**Proteins captured by a kaempferol-bearing biotinylated probe from Rudbeckia hirta petal microsomes with periodate activation [1-129 of 258]**

Petal microsomes of black-eyed Susan (Rudbeckia hirta), a daisy-family plant whose petals carry UV-absorbing flavonols, were incubated with a biotinylated probe bearing the flavonol kaempferol (K8), or with solvent alone. Sodium periodate was then added to oxidise the probe and make it reactive toward nearby proteins. Captured proteins were pulled down on streptavidin beads, and the probe samples are compared with the probe-free control. The aim was to trap enzymes that act on flavonols, such as the hydroxylases that add extra hydroxyl groups to ring A.

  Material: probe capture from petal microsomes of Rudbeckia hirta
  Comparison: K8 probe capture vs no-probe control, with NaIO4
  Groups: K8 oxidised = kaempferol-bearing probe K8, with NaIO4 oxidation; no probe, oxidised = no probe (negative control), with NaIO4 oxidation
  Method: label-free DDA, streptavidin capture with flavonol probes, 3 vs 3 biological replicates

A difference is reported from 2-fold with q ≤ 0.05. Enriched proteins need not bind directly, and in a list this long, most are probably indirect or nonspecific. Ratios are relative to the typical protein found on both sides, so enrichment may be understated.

Of 641 proteins compared, 258 were enriched.

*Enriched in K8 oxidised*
{"gene": "HannXRQ_Chr11g0330251", "protein name": "Catechol oxidase", "fold change": "110-fold", "replicates agreeing": "3/3"}
{"gene": "HannXRQ_Chr11g0329391", "protein name": "Putative acetoacetyl-CoA thiolase 2", "fold change": "56-fold", "replicates agreeing": "3/3"}
{"gene": "NAP57", "protein name": "Putative NAP57-like protein", "fold change": "47-fold", "replicates agreeing": "3/3"}
{"gene": "CRT3", "protein name": "Calreticulin", "fold change": "38-fold", "replicates agreeing": "3/3"}
{"gene": "PDIA6", "protein name": "Uncharacterized protein", "fold change": "29-fold", "replicates agreeing": "3/3"}
{"gene": "SHD", "protein name": "Putative chaperone protein htpG family protein", "fold change": "26-fold", "replicates agreeing": "3/3"}
{"gene": "ADK2", "protein name": "Putative adenosine kinase 2", "fold change": "26-fold", "replicates agreeing": "3/3"}
{"gene": "CATA3", "protein name": "Catalase", "fold change": "26-fold", "replicates agreeing": "3/3"}
{"gene": "ATTIC110", "protein name": "Putative translocon at the inner envelope membrane of chloroplasts", "fold change": "19-fold", "replicates agreeing": "3/3"}
{"gene": "HannXRQ_Chr17g0534831", "protein name": "Nucleoside diphosphate kinase", "fold change": "18-fold", "replicates agreeing": "3/3"}
{"gene": "BAMS", "protein name": "Terpene cyclase/mutase family member", "fold change": "17-fold", "replicates agreeing": "3/3"}
{"gene": "HannXRQ_Chr13g0403971", "protein name": "Putative leucine-rich repeat protein, plant-type", "fold change": "17-fold", "replicates agreeing": "3/3"}
{"gene": "HannXRQ_Chr01g0028911", "protein name": "Fructose-bisphosphate aldolase", "fold change": "15-fold", "replicates agreeing": "3/3"}
{"gene": "HannXRQ_Chr08g0224741", "protein name": "Putative EF-hand domain pair", "fold change": "15-fold", "replicates agreeing": "3/3"}
{"gene": "ALAAT2", "protein name": "Putative alanine aminotransferase 2", "fold change": "15-fold", "replicates agreeing": "3/3"}
{"gene": "cbbL", "protein name": "Ribulose bisphosphate carboxylase large chain", "fold change": "14-fold", "replicates agreeing": "3/3"}
{"gene": "GAPN", "protein name": "Putative NADP-dependent glyceraldehyde-3-phosphate dehydrogenase", "fold change": "14-fold", "replicates agreeing": "3/3"}
{"gene": "G3PA", "protein name": "Glyceraldehyde-3-phosphate dehydrogenase", "fold change": "14-fold", "replicates agreeing": "3/3"}
{"gene": "P2SAF", "protein name": "Putative photosystem II stability/assembly factor", "fold change": "13-fold", "replicates agreeing": "3/3"}
{"gene": "HannXRQ_Chr13g0407301", "protein name": "Cytochrome b6-f complex iron-sulfur subunit", "fold change": "13-fold", "replicates agreeing": "3/3"}
{"gene": "DET3", "protein name": "V-type proton ATPase subunit C", "fold change": "13-fold", "replicates agreeing": "3/3"}
{"gene": "HannXRQ_Chr03g0082951", "protein name": "Putative myosin heavy chain-related protein", "fold change": "12-fold", "replicates agreeing": "3/3"}
{"gene": "PDI23", "protein name": "protein disulfide-isomerase", "fold change": "12-fold", "replicates agreeing": "3/3"}
{"gene": "HannXRQ_Chr15g0468281", "protein name": "Putative transducin/WD40 repeat-like superfamily protein", "fold change": "12-fold", "replicates agreeing": "3/3"}
{"gene": "HannXRQ_Chr17g0563041", "protein name": "Ribulose bisphosphate carboxylase small chain", "fold change": "11-fold", "replicates agreeing": "3/3"}
{"gene": "HannXRQ_Chr01g0017271", "protein name": "Clustered mitochondria protein homolog", "fold change": "11-fold", "replicates agreeing": "3/3"}
{"gene": "HannXRQ_Chr02g0046821", "protein name": "Putative SNARE-like superfamily protein", "fold change": "11-fold", "replicates agreeing": "3/3"}
{"gene": "HannXRQ_Chr05g0146041", "protein name": "Putative citrate synthase", "fold change": "11-fold", "replicates agreeing": "3/3"}
{"gene": "HannXRQ_Chr12g0363531", "protein name": "Transmembrane protein", "fold change": "11-fold", "replicates agreeing": "3/3"}
{"gene": "MDHG", "protein name": "Malate dehydrogenase", "fold change": "10-fold", "replicates agreeing": "3/3"}
{"gene": "ATPDIL1-4", "protein name": "Putative PDI-like 1-4", "fold change": "10-fold", "replicates agreeing": "3/3"}
{"gene": "DEGP1", "protein name": "Putative degP protease 1", "fold change": "10-fold", "replicates agreeing": "3/3"}
{"gene": "HEXO3", "protein name": "Beta-hexosaminidase", "fold change": "10-fold", "replicates agreeing": "3/3"}
{"gene": "HannXRQ_Chr02g0055261", "protein name": "Putative transcription factor TFIIE, alpha subunit", "fold change": "9.8-fold", "replicates agreeing": "3/3"}
{"gene": "HannXRQ_Chr10g0314931", "protein name": "Putative tetratricopeptide repeat (TPR)-containing protein", "fold change": "9.2-fold", "replicates agreeing": "3/3"}
{"gene": "PSAF", "protein name": "Putative photosystem I reaction center subunit III protein", "fold change": "9.1-fold", "replicates agreeing": "3/3"}
{"gene": "VATB1", "protein name": "Vacuolar proton pump subunit B", "fold change": "8.5-fold", "replicates agreeing": "3/3"}
{"gene": "SHM4", "protein name": "Serine hydroxymethyltransferase", "fold change": "8.4-fold", "replicates agreeing": "3/3"}
{"gene": "HannXRQ_Chr10g0304501", "protein name": "Galactose-binding-like domain superfamily", "fold change": "8.4-fold", "replicates agreeing": "3/3"}
{"gene": "CSI1", "protein name": "Putative binding protein", "fold change": "8.1-fold", "replicates agreeing": "3/3"}
{"gene": "HannXRQ_Chr04g0113231", "protein name": "Putative integrin-linked protein kinase family", "fold change": "7.9-fold", "replicates agreeing": "3/3"}
{"gene": "HannXRQ_Chr07g0197071", "protein name": "Putative glycosyl hydrolase family protein", "fold change": "7.9-fold", "replicates agreeing": "3/3"}
{"gene": "HannXRQ_Chr01g0009091", "protein name": "Putative calcium-binding EF-hand family protein", "fold change": "7.5-fold", "replicates agreeing": "3/3"}
{"gene": "CRTI", "protein name": "Putative phytoene dehydrogenase, chloroplastic/chromoplastic", "fold change": "7.3-fold", "replicates agreeing": "3/3"}
{"gene": "PSBP", "protein name": "Putative oxygen-evolving enhancer protein 2 protein", "fold change": "7.2-fold", "replicates agreeing": "3/3"}
{"gene": "HannXRQ_Chr13g0401161", "protein name": "Protein RETICULATA-related protein", "fold change": "7.2-fold", "replicates agreeing": "3/3"}
{"gene": "NSF", "protein name": "Putative AAA-type ATPase family protein", "fold change": "7-fold", "replicates agreeing": "3/3"}
{"gene": "RS21", "protein name": "40S ribosomal protein S21", "fold change": "6.9-fold", "replicates agreeing": "3/3"}
{"gene": "BGLU44", "protein name": "Putative B-S glucosidase 44", "fold change": "6.8-fold", "replicates agreeing": "3/3"}
{"gene": "CB23", "protein name": "Chlorophyll a-b binding protein, chloroplastic", "fold change": "6.8-fold", "replicates agreeing": "3/3"}
{"gene": "HannXRQ_Chr08g0221871", "protein name": "Clathrin heavy chain", "fold change": "6.7-fold", "replicates agreeing": "3/3"}
{"gene": "HannXRQ_Chr04g0106111", "protein name": "Putative polyketide synthase, type III, Thiolase-like protein", "fold change": "6.6-fold", "replicates agreeing": "3/3"}
{"gene": "HannXRQ_Chr02g0058711", "protein name": "Dihydrolipoamide acetyltransferase component of pyruvate dehydrogenase complex", "fold change": "6.5-fold", "replicates agreeing": "3/3"}
{"gene": "SMT1", "protein name": "Methyltransferase", "fold change": "6.4-fold", "replicates agreeing": "3/3"}
{"gene": "petA", "protein name": "Cytochrome f", "fold change": "6.3-fold", "replicates agreeing": "3/3"}
{"gene": "HannXRQ_Chr14g0437961", "protein name": "Putative hydroxyproline-rich glycoprotein family protein", "fold change": "6-fold", "replicates agreeing": "3/3"}
{"gene": "BTF3", "protein name": "Nascent polypeptide-associated complex subunit beta", "fold change": "5.9-fold", "replicates agreeing": "3/3"}
{"gene": "SYVC", "protein name": "Putative valine--tRNA ligase", "fold change": "5.9-fold", "replicates agreeing": "3/3"}
{"gene": "FTSH", "protein name": "Putative ATP-dependent zinc metalloprotease FTSH protein", "fold change": "5.8-fold", "replicates agreeing": "3/3"}
{"gene": "ATERDJ3B", "protein name": "Putative DNAJ heat shock family protein", "fold change": "5.8-fold", "replicates agreeing": "3/3"}
{"gene": "HannXRQ_Chr01g0015821", "protein name": "Galactose-binding-like domain superfamily", "fold change": "5.7-fold", "replicates agreeing": "3/3"}
{"gene": "IDI2", "protein name": "Putative isopentenyl-diphosphate Delta-isomerase II", "fold change": "5.5-fold", "replicates agreeing": "3/3"}
{"gene": "HannXRQ_Chr06g0178531", "protein name": "Putative transducin family protein / WD-40 repeat family protein", "fold change": "5.5-fold", "replicates agreeing": "3/3"}
{"gene": "HannXRQ_Chr11g0326521", "protein name": "Chlorophyll a-b binding protein, chloroplastic", "fold change": "5.4-fold", "replicates agreeing": "3/3"}

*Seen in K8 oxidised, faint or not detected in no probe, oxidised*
{"symbol": "PSBO", "description": "Putative oxygen-evolving enhancer protein 1 protein", "replicates detected": "3/3"}
{"symbol": "ACX1", "description": "Acyl-coenzyme A oxidase", "replicates detected": "3/3"}
{"symbol": "HannXRQ_Chr10g0306901", "description": "Uncharacterized domain, di-copper centre", "replicates detected": "3/3"}
{"symbol": "HannXRQ_Chr13g0401211", "description": "V-type proton ATPase subunit H", "replicates detected": "3/3"}
{"symbol": "HannXRQ_Chr02g0035541", "description": "Putative photosystem II PsbO, manganese-stabilising", "replicates detected": "3/3"}
{"symbol": "TTN8", "description": "Structural maintenance of chromosomes protein", "replicates detected": "3/3"}
{"symbol": "HannXRQ_Chr04g0109151", "description": "Peptidyl-prolyl cis-trans isomerase", "replicates detected": "3/3"}
{"symbol": "FENR1", "description": "Ferredoxin--NADP reductase, chloroplastic", "replicates detected": "3/3"}
{"symbol": "HannXRQ_Chr12g0380511", "description": "Putative thioredoxin-like fold, Thioredoxin domain protein", "replicates detected": "3/3"}
{"symbol": "HannXRQ_Chr02g0045011", "description": "Putative glycosyl hydrolase family protein", "replicates detected": "3/3"}
{"symbol": "HannXRQ_Chr05g0136751", "description": "Xylose isomerase", "replicates detected": "3/3"}
{"symbol": "HannXRQ_Chr14g0432581", "description": "Fructose-bisphosphate aldolase", "replicates detected": "3/3"}
{"symbol": "EBP1", "description": "Putative ERBB-3 BINDING PROTEIN 1", "replicates detected": "3/3"}
{"symbol": "SAHH2", "description": "Adenosylhomocysteinase", "replicates detected": "3/3"}
{"symbol": "DNAK2", "description": "Putative chaperone protein dnaK2", "replicates detected": "3/3"}
{"symbol": "HannXRQ_Chr17g0538191", "description": "Glycine cleavage system P protein", "replicates detected": "3/3"}
{"symbol": "TLP40", "description": "Putative peptidyl-prolyl cis-trans isomerase protein", "replicates detected": "3/3"}
{"symbol": "HannXRQ_Chr14g0448551", "description": "Glycine-rich protein", "replicates detected": "3/3"}
{"symbol": "HannXRQ_Chr10g0298981", "description": "Peptidyl-prolyl cis-trans isomerase", "replicates detected": "3/3"}
{"symbol": "HannXRQ_Chr12g0356351", "description": "NADH-cytochrome b5 reductase", "replicates detected": "3/3"}
{"symbol": "HannXRQ_Chr14g0441641", "description": "Fructose-bisphosphate aldolase", "replicates detected": "3/3"}
{"symbol": "RHD3", "description": "Protein ROOT HAIR DEFECTIVE 3 homolog", "replicates detected": "3/3"}
{"symbol": "HannXRQ_Chr12g0383151", "description": "Putative peptidase M24, methionine aminopeptidase", "replicates detected": "3/3"}
{"symbol": "HannXRQ_Chr11g0330211", "description": "Catechol oxidase", "replicates detected": "3/3"}
{"symbol": "HannXRQ_Chr13g0407051", "description": "Putative leucine-rich repeat (LRR) family protein", "replicates detected": "3/3"}
{"symbol": "TL29", "description": "Putative thylakoid lumenal 29 kDa protein", "replicates detected": "3/3"}
{"symbol": "HOT5", "description": "S-(hydroxymethyl)glutathione dehydrogenase", "replicates detected": "3/3"}
{"symbol": "ANNAT5", "description": "Annexin", "replicates detected": "3/3"}
{"symbol": "CRT1b", "description": "Calreticulin", "replicates detected": "3/3"}
{"symbol": "MTHR1", "description": "Methylenetetrahydrofolate reductase", "replicates detected": "3/3"}
{"symbol": "HannXRQ_Chr13g0390141", "description": "Putative RNA-binding (RRM/RBD/RNP motifs) family protein", "replicates detected": "3/3"}
{"symbol": "SUS2", "description": "Putative re-mRNA-processing-splicing factor 8A", "replicates detected": "3/3"}
{"symbol": "EIF3B", "description": "Eukaryotic translation initiation factor 3 subunit B", "replicates detected": "3/3"}
{"symbol": "ATPDIL1-3", "description": "Protein disulfide-isomerase", "replicates detected": "3/3"}
{"symbol": "SMT2", "description": "Methyltransferase", "replicates detected": "3/3"}
{"symbol": "CYSK", "description": "Cysteine synthase", "replicates detected": "3/3"}
{"symbol": "HannXRQ_Chr17g0541391", "description": "Putative heat shock protein 70 (Hsp 70) family protein", "replicates detected": "3/3"}
{"symbol": "ACX3", "description": "Acyl-coenzyme A oxidase", "replicates detected": "3/3"}
{"symbol": "HannXRQ_Chr10g0311241", "description": "Putative tetratricopeptide repeat (TPR)-like superfamily protein", "replicates detected": "3/3"}
{"symbol": "SLP2", "description": "Putative subtilisin-like serine protease 2", "replicates detected": "3/3"}
{"symbol": "ATP58IPK", "description": "Putative P58IPK-like protein", "replicates detected": "3/3"}
{"symbol": "NACA3", "description": "Putative nascent polypeptide-associated complex subunit alpha-like protein 3", "replicates detected": "3/3"}
{"symbol": "HannXRQ_Chr08g0221071", "description": "Putative pentapeptide repeat protein", "replicates detected": "3/3"}
{"symbol": "ECHIA", "description": "Putative enoyl-CoA hydratase/isomerase A", "replicates detected": "3/3"}
{"symbol": "HannXRQ_Chr08g0236271", "description": "Eukaryotic translation initiation factor 3 subunit L", "replicates detected": "3/3"}
{"symbol": "GAD", "description": "Glutamate decarboxylase", "replicates detected": "3/3"}
{"symbol": "HannXRQ_Chr03g0092631", "description": "Putative bifunctional polymyxin resistance protein, ArnA", "replicates detected": "3/3"}
{"symbol": "HannXRQ_Chr07g0197131", "description": "Putative cobalamin-independent methionine synthase", "replicates detected": "3/3"}
{"symbol": "AOAT2", "description": "Putative alanine-2-oxoglutarate aminotransferase 2", "replicates detected": "3/3"}
{"symbol": "GPX4", "description": "Glutathione peroxidase", "replicates detected": "3/3"}
{"symbol": "TLP18.3", "description": "Putative thylakoid lumen 18.3 kDa protein", "replicates detected": "3/3"}
{"symbol": "AIM1", "description": "Putative enoyl-CoA hydratase/isomerase family", "replicates detected": "3/3"}
{"symbol": "ATGDI1", "description": "Guanosine nucleotide diphosphate dissociation inhibitor", "replicates detected": "3/3"}
{"symbol": "FLA1", "description": "Putative FASCICLIN-like arabinogalactan 1", "replicates detected": "3/3"}
{"symbol": "RudF6H_K8_for_neu_pYES", "description": "", "replicates detected": "3/3"}
{"symbol": "RR1", "description": "Putative 30S ribosomal protein S1 protein", "replicates detected": "3/3"}
{"symbol": "NCPR", "description": "NADPH--cytochrome P450 reductase", "replicates detected": "3/3"}
{"symbol": "HannXRQ_Chr11g0342691", "description": "Putative class II aminoacyl-tRNA and biotin synthetases superfamily protein", "replicates detected": "3/3"}
{"symbol": "HannXRQ_Chr11g0324441", "description": "Serine hydroxymethyltransferase", "replicates detected": "3/3"}
{"symbol": "HannXRQ_Chr16g0508451", "description": "Putative ARP protein (REF)", "replicates detected": "3/3"}
{"symbol": "PTAC3", "description": "Putative plastid transcriptionally active 3", "replicates detected": "3/3"}
{"symbol": "PALY", "description": "Phenylalanine ammonia-lyase", "replicates detected": "3/3"}
{"symbol": "HannXRQ_Chr08g0208481", "description": "Pectate lyase", "replicates detected": "3/3"}
{"symbol": "HannXRQ_Chr09g0249991", "description": "Pectin acetylesterase", "replicates detected": "3/3"}
{"symbol": "STAD", "description": "Acyl-[acyl-carrier-protein] desaturase", "replicates detected": "3/3"}

Catechol oxidase, a polyphenol oxidase that acts on diphenols, is the most enriched protein. Most of the rest are abundant housekeeping, endoplasmic reticulum and plastid proteins: calreticulin, protein disulfide-isomerases, catalase, glycolytic enzymes, Rubisco and photosystem components. These point to broad capture by the reactive probe rather than to flavonoid enzymes alone. Proteins were identified by matching to sunflower sequences, so the names are those of the Helianthus homologues.